**Pseudomonas putida PP_2668 ABC efflux transporter, ATP-binding protein**

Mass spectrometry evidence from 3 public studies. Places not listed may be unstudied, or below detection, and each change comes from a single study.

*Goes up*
* Pseudomonas putida KT2440 wild-type cells carrying plasmid pTE518 | 2 g/L isoprenol vs glucose | quantified only in 2 g/L isoprenol (n=2)
* Pseudomonas putida KT2440 carrying an empty vector | 1 g/L isoprenol vs no isoprenol | quantified only in 1 g/L isoprenol (n=4)

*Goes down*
* Pseudomonas putida KT2440 strain HGL0496 cultured in M9 glucose medium | isoprenol vs no isoprenol | 5.5x (n=3)
* Pseudomonas putida KT2440 strain HGL0500 cultured in M9 glucose medium | isoprenol vs no isoprenol | 20x (n=3)
* Pseudomonas putida KT2440 strain HGL0638 cultured in M9 glucose medium | isoprenol vs no isoprenol | 6.9x (n=3)
* Pseudomonas putida KT2440 strain HGL0640 cultured in M9 glucose medium | isoprenol vs no isoprenol | 2.7x (n=3)
* Pseudomonas putida KT2440 CRISPRi strains engineered for isoprenol production | CRISPRi PP_0368+PP_0437 vs control strain | quantified only in control (n=3)
* Pseudomonas putida KT2440 CRISPRi strains engineered for isoprenol production | CRISPRi PP_0368+PP_0528+PP_0812 vs control strain | 3.4x (n=3)
* Pseudomonas putida KT2440 CRISPRi strains engineered for isoprenol production | CRISPRi PP_0368+PP_0751+PP_0812+PP_0815 vs control strain | quantified only in control (n=3)
* Pseudomonas putida KT2440 CRISPRi strains engineered for isoprenol production | CRISPRi PP_0368+PP_0751+PP_0812 vs control strain | quantified only in control (n=3); this study has 18 more such comparisons